**Aldo-keto reductase family 1 member C2 (AKR1C2) in Homo sapiens (entries 1 to 225 of 450)**

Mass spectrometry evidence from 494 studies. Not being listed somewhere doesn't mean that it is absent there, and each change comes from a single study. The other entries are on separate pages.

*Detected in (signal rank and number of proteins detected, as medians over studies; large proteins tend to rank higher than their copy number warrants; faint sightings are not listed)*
HepaRG cells | #4 of 2200 (3 studies, 2 to 1000)
brown adipocytes | #13 of 3100 (1 study)
cultured adipocytes | #24 of 6000 (1 study)
A549-ACE2 cells (Homo sapiens with Severe acute respiratory syndrome-related coronavirus) | #28 of 5700 (1 study)
organotypic epidermis | #43 of 6700 (1 study)
A549 cells (Homo sapiens with Severe acute respiratory syndrome coronavirus 2) | #39 of 4100 (4 studies, 23 to 74)
A549 cells (Homo sapiens with Influenza A virus) | #74 of 8600 (3 studies, 65 to 270)
A549 cells | #98 of 6200 (31 studies, middle half 44 to 360)
primary hepatocytes | #89 of 4900 (3 studies, 35 to 150)
SGBS preadipocytes | #87 of 2600 (1 study)
A549 cells (Homo sapiens with Influenza B virus) | #140 of 5300 (1 study)
A549 cells (Homo sapiens with Human adenovirus C serotype 5) | #160 of 5600 (1 study)
Huh-7 Lunet cells | #110 of 2700 (1 study)
subcutaneous adipose tissue | #120 of 3100 (4 studies, 60 to 290)
Huh1 cells | #190 of 5900 (2 studies, 13 to 360)
liver microtissues | #92 of 1300 (1 study)
A549 cells (Homo sapiens with Simian adenovirus Y25 with Severe acute respiratory syndrome coronavirus 2) | #250 of 6400 (1 study)
VL-17A cells | #250 of 6100 (1 study)
H1944 cells | #160 of 2700 (1 study)
HepG2 cells | #280 of 6400 (18 studies, middle half 110 to 740)
foreskin fibroblasts | #200 of 3000 (1 study)
EBC-1 cells | #310 of 7100 (1 study)
skin organoid epidermis | #330 of 7100 (1 study)
upper respiratory tract swabs (Homo sapiens with Severe acute respiratory syndrome coronavirus 2) | #140 of 1200 (1 study)
HCC1937 cells | #280 of 4100 (1 study)
MDA-MB-415 cells | #280 of 4000 (1 study)
urothelial tumor cells | #270 of 3700 (1 study)
Caki-2 cells | #200 of 2100 (2 studies, 58 to 350)
A549-ACE2 cells (Homo sapiens with Severe acute respiratory syndrome coronavirus 2) | #340 of 5700 (3 studies, 26 to 4100)
coronary artery smooth muscle cells | #280 of 3700 (2 studies, 110 to 440)
visceral adipose tissue | #220 of 2300 (3 studies, 140 to 220)
SNU-475 cells | #150 of 1000 (1 study)
articular chondrocytes | #420 of 7200 (1 study)
urothelial tumoroids | #320 of 3800 (1 study)
A549-ACE2 cells | #400 of 5700 (3 studies, 38 to 4000)
OE19 cells | #320 of 3200 (1 study)
Hs 578T cells | #420 of 5600 (2 studies, 170 to 670)
hepatocyte spheroids | #380 of 3200 (3 studies, 110 to 470)
MDA-MB-468 cells | #560 of 6700 (3 studies, 540 to 1500)
adipocytes | #420 of 3700 (2 studies, 160 to 670)
tear fluid | #370 of 2700 (6 studies, 110 to 990)
A549-hACE2 cells | #580 of 6700 (1 study)
nasal secretions | #270 of 1400 (1 study)
bronchoalveolar lavage fluid | #340 of 2000 (3 studies, 180 to 1200)
oral squamous cell carcinoma | #510 of 4600 (1 study)
HGEK-16 gingival keratinocytes (Homo sapiens with Aggregatibacter actinomycetemcomitans) | #440 of 3300 (1 study)
alveolar type 2 epithelial cells | #410 of 2600 (1 study)
bile | #380 of 2000 (2 studies, 130 to 640)
pericytes (Homo sapiens with Severe acute respiratory syndrome coronavirus 2) | #690 of 6500 (1 study)
pericytes | #690 of 6500 (1 study)
liver | #590 of 4700 (20 studies, middle half 350 to 770)
HGEK-16 gingival keratinocytes (Homo sapiens with Aggregatibacter aphrophilus with Aggregatibacter actinomycetemcomitans) | #500 of 3300 (1 study)
HGEK-16 gingival keratinocytes (Homo sapiens with Aggregatibacter aphrophilus) | #500 of 3300 (1 study)
synovial fibroblasts | #490 of 3200 (2 studies, 160 to 820)
pluripotent stem cell-derived neurons | #560 of 4100 (1 study)
A549-hACE2 cells (Homo sapiens with Severe acute respiratory syndrome coronavirus 2) | #720 of 6700 (1 study)
mammary gland | #270 of 950 (1 study)
pericytes (Homo sapiens with Human immunodeficiency virus 1 with Severe acute respiratory syndrome coronavirus 2) | #730 of 6500 (1 study)
HepAD38 cells | #610 of 4400 (1 study)
cardiac fibroblasts | #450 of 2400 (1 study)
THP-1 cells (Homo sapiens with Semliki Forest virus) | #650 of 4900 (1 study)
NCI-H2030 cells | #670 of 5000 (1 study)
HGEK-16 gingival keratinocytes | #530 of 3100 (1 study)
tear fluid and conjunctival cells | #320 of 1100 (1 study)
HPAC cells | #490 of 2400 (3 studies, 410 to 1200)
A-498 cells | #750 of 5300 (2 studies, 510 to 980)
U-87 MG cells | #920 of 7400 (3 studies, 850 to 1000)
lymph node perfusate | #420 of 1500 (1 study)
nasal epithelium ALI culture | #720 of 4300 (1 study)
H460 cells | #770 of 4800 (2 studies, 410 to 1100)
liver spheroids | #680 of 3700 (2 studies, 330 to 1000)
nasal epithelium ALI culture (Homo sapiens with Severe acute respiratory syndrome coronavirus 2) | #740 of 4300 (1 study)
MCF10A cells | #860 of 5600 (7 studies, 220 to 2900)
UMRC-2 cells | #580 of 2400 (1 study)
NUGC cells | #570 of 2200 (1 study)
bronchial epithelial cells | #770 of 3700 (3 studies, 540 to 910)
limbal epithelial stem cells | #840 of 4100 (1 study)
MCF-7 cells | #860 of 4100 (18 studies, middle half 600 to 2100)
ocular surface | #540 of 1600 (1 study)
anus | #700 of 2600 (1 study)
RPMI 8226 cells | #540 of 1600 (1 study)
HaCaT cells | #660 of 2300 (8 studies, middle half 400 to 1800)
pancreatic β-like cell spheroids | #680 of 2400 (1 study)
mammary epithelial and breast cancer cell lines | #920 of 4300 (1 study)
hepatocytes | #830 of 3500 (7 studies, 350 to 1200)
bronchial epithelial cells (Homo sapiens with Severe acute respiratory syndrome-related coronavirus) | #1000 of 5400 (1 study)
induced hepatocytes | #1100 of 5900 (1 study)
Caco-2 cells | #920 of 3900 (2 studies, 370 to 1500)
dermal fibroblasts | #1100 of 5400 (4 studies, 350 to 2000)
medulla oblongata | #810 of 2900 (1 study)
Hs 766T cells | #750 of 2400 (2 studies, 580 to 930)
epidermis | #520 of 1000 (1 study)
A375R cells | #1200 of 5600 (1 study)
pancreatic ductal adenocarcinoma xenograft (Homo sapiens with Mus musculus) | #860 of 2800 (1 study)
thyroid | #710 of 1900 (1 study)
GAMG cells | #1400 of 7000 (2 studies, 840 to 1900)
melanoma | #1300 of 6100 (2 studies, 920 to 1700)
adrenal medulla | #840 of 2400 (1 study)
olfactory mucosa | #990 of 3300 (1 study)
midbrain organoids | #1200 of 4400 (2 studies, 1000 to 1300)
cardiac microtissue | #1000 of 3300 (1 study)
ACHN cells | #1100 of 3400 (1 study)
thoracic aorta | #1500 of 6800 (1 study)
diffuse intrinsic pontine glioma cells | #1100 of 3800 (1 study)
sputum | #700 of 1400 (2 studies, 650 to 740)
bronchial epithelial cells (Homo sapiens with Severe acute respiratory syndrome coronavirus 2) | #1400 of 5400 (1 study)
skeletal muscle myotubes | #1100 of 3400 (2 studies, 450 to 1700)
Huh7 cells (Homo sapiens with MERS coronavirus) | #1600 of 6900 (1 study)
urinary bladder | #1100 of 3100 (2 studies, 1000 to 1100)
SCC-25 cells | #1100 of 3300 (1 study)
skin | #1100 of 3400 (10 studies, middle half 1000 to 1600)
SUM159PT cells | #1500 of 5600 (5 studies, 280 to 2000)
meningioma | #910 of 2100 (1 study)
lung | #1900 of 8800 (3 studies, 1700 to 3400)
head and neck squamous cell carcinoma tumor | #1900 of 9200 (1 study)
IMR-90 cells | #1900 of 8500 (1 study)
pancreatic cancer cell lines | #1200 of 3500 (1 study)
choroid plexus organoids | #1600 of 6300 (1 study)
lymph node | #940 of 2000 (1 study)
air-liquid interface bronchial epithelial cultures (Homo sapiens with Rhinovirus C) | #930 of 1900 (1 study)
SK-OV-3 cells | #1200 of 3400 (4 studies, 420 to 1700)
type 1 skeletal muscle fibers | #920 of 1900 (1 study)
BxPC-3 cells | #1200 of 3400 (2 studies, 1200 to 1300)
esophagus | #1400 of 4000 (4 studies, 930 to 2400)
Huh7 cells | #1800 of 6900 (5 studies, 1100 to 6600)
meibomian gland carcinoma cells | #1300 of 3800 (1 study)
meninges | #1100 of 2400 (1 study)
22Rv1 cells | #1600 of 5200 (3 studies, 700 to 3400)
2102Ep cells | #1300 of 3200 (1 study)
left atrium | #1600 of 5300 (1 study)
SCaBER cells | #1600 of 5400 (1 study)
muscle-tendon tissue | #1200 of 3000 (1 study)
skeletal muscle | #1000 of 2100 (9 studies, middle half 610 to 1100)
carotid artery | #1100 of 2200 (1 study)
colorectal cancer organoids | #1800 of 6400 (1 study)
myospheres | #1100 of 2500 (1 study)
RT-112 cells | #1200 of 2600 (2 studies, 870 to 1400)
endometrium | #1400 of 4000 (1 study)
cerebellum | #1400 of 3800 (2 studies, 860 to 2000)
AsPC-1 cells | #1300 of 3200 (2 studies, 1300 to 1400)
metastatic pancreatic ductal adenocarcinoma tumor | #2000 of 7000 (1 study)
adrenal gland | #1900 of 6300 (3 studies, 1400 to 5200)
differentiated neural progenitor cells | #1800 of 5900 (1 study)
bile duct | #1600 of 4600 (1 study)
myocardium | #1900 of 6000 (1 study)
temporal artery | #1600 of 4200 (1 study)
aortic valve | #1500 of 3800 (1 study)
hippocampal graft (Homo sapiens with Mus musculus) | #2200 of 7600 (1 study)
dermal microvascular endothelial cells | #2000 of 6500 (1 study)
myoblasts | #1500 of 3400 (1 study)
sonicate fluid | #1300 of 2700 (1 study)
HT-29 cells | #2400 of 9100 (3 studies, 820 to 5900)
NLF cells | #1500 of 3600 (1 study)
right atrium | #1900 of 5200 (2 studies, 1600 to 2300)
myoblasts (Homo sapiens with Zika virus) | #1500 of 3300 (1 study)
T47D cells | #1800 of 4300 (2 studies, 1300 to 2200)
stratum corneum | #1600 of 3500 (1 study)
soleus muscle | #1900 of 4700 (2 studies, 1600 to 2100)
thyroid gland | #1700 of 4000 (1 study)
thrombus | #1300 of 2300 (1 study)
iPSC-derived myoblasts | #2100 of 5700 (1 study)
THP-1 cells | #1900 of 4800 (6 studies, 500 to 3000)
skin fibroblasts | #1900 of 4500 (6 studies, 880 to 2900)
white matter | #1700 of 3600 (1 study)
MDA-MB-436 cells | #1100 of 1600 (1 study)
skull bone marrow | #1900 of 4300 (1 study)
temporal cortex | #2100 of 5300 (1 study)
MDA-MB-231 cells | #2100 of 5700 (7 studies, 1100 to 3700)
parietal cortex | #1700 of 3700 (1 study)
intestinal epithelial cell monolayers | #2100 of 5500 (1 study)
Ishikawa cells | #2100 of 5400 (2 studies, 1900 to 2300)
breast | #2200 of 5900 (3 studies, 400 to 2700)
MelJuso cells | #1700 of 3400 (1 study)
BT40 cells | #2000 of 4600 (1 study)
tonsil | #1400 of 2200 (1 study)
lung adenocarcinoma cells | #2600 of 7100 (2 studies, 800 to 4300)
C3A cells | #1800 of 3400 (1 study)
pancreas | #2400 of 6300 (2 studies, 2100 to 2800)
SNU-387 cells | #2400 of 6300 (2 studies, 580 to 4300)
occipital cortex | #1900 of 3800 (1 study)
HCCLM3 cells | #2400 of 5800 (1 study)
Caco-2 cells (Homo sapiens with Severe acute respiratory syndrome coronavirus 2) | #2200 of 5100 (2 studies, 1600 to 2900)
glioblastoma cells | #2600 of 7200 (3 studies, 870 to 2800)
HFFF-TERT fibroblasts | #2400 of 5700 (1 study)
A431 cells | #2100 of 4400 (1 study)
cerebral organoids | #2600 of 6800 (3 studies, 2000 to 4800)
BT-549 cells | #2200 of 4800 (1 study)
BT-20 cells | #2500 of 6000 (2 studies, 40 to 5000)
retina | #2100 of 4100 (2 studies, 330 to 3800)
A375 cells | #2500 of 6000 (11 studies, middle half 2000 to 3900)
trigeminal ganglion | #1500 of 2300 (1 study)
lung tumor | #2400 of 5700 (4 studies, 2200 to 3600)
honeycomb cyst airway | #1900 of 3500 (1 study)
pancreatic tumor | #1700 of 2600 (1 study)
olfactory bulb | #1900 of 3300 (1 study)
N/TERT keratinocytes | #2300 of 4700 (1 study)
K562 cells | #2700 of 6500 (14 studies, middle half 1700 to 3000)
bone marrow stromal cells | #1800 of 2800 (2 studies, 1100 to 2500)
keratinocytes | #2100 of 4000 (5 studies, 630 to 2700)
cultured breast cell line | #2800 of 6900 (1 study)
Ewing sarcoma cells | #2800 of 7300 (1 study)
HFFF-TERT fibroblasts (Homo sapiens with Vaccinia virus) | #2600 of 5800 (1 study)
SU.86.86 cells | #3000 of 7900 (1 study)
cortical organoids | #2400 of 4900 (3 studies, 980 to 2400)
3D bone model | #2000 of 3300 (1 study)
SKOV3-IP1 cells | #2800 of 6300 (1 study)
iPSC-derived neurons | #2900 of 6900 (3 studies, 1900 to 5200)
BE(2)-C cells | #3100 of 7400 (1 study)
heart left ventricle | #2900 of 6800 (2 studies, 1900 to 3900)
fibroblasts | #2400 of 4700 (3 studies, 2000 to 3600)
hippocampus | #2300 of 4100 (2 studies, 1900 to 2800)
LS174T cells | #2100 of 3500 (1 study)
frontal cortex | #2300 of 3900 (2 studies, 1900 to 2700)
hepatocyte-like cells | #2100 of 3300 (1 study)
temporal lobe | #2300 of 3800 (1 study)
brain | #2600 of 5100 (2 studies, 2200 to 3000)
transplanted colon organoids | #3100 of 6700 (1 study)
iPSC-derived dopaminergic neurons | #3500 of 8800 (1 study)
Ramos cells | #3100 of 6600 (1 study)
brain organoids (Homo sapiens with Oropouche virus) | #2800 of 5200 (1 study)
breast tumor | #2400 of 4000 (2 studies, 830 to 4000)
LS180 cells | #4000 of 11000 (1 study)
luminal progenitor cells | #3000 of 5800 (1 study)
AML cells | #3200 of 6600 (1 study)
occipital artery | #2500 of 4200 (1 study)